**Short-chain fatty acids in blood serum of healthy adult women**

Short-chain fatty acids are small carboxylic acids made mainly by gut bacteria when they ferment dietary fibre, and some of them pass into the circulation. Here serum from healthy women, who served as controls in a study of epithelial ovarian cancer, was analysed with a targeted gas chromatography–mass spectrometry panel of short-chain and branched-chain fatty acids plus caproic acid.

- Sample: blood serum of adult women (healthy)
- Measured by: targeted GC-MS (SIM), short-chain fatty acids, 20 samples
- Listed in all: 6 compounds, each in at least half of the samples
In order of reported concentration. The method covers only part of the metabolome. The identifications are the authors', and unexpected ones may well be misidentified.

| rank | molecule |
| --- | --- |
| 1 | Butyric acid |
| 2 | Propionic acid |
| 3 | Isobutyric acid |
| 4 | Isovaleric acid |
| 5 | Caproic acid |
| 6 | Valeric acid |

Butyric and propionic acid made up most of the signal among the six acids, and the branched-chain isobutyric and isovaleric acids, which come mainly from bacterial breakdown of amino acids, were much lower.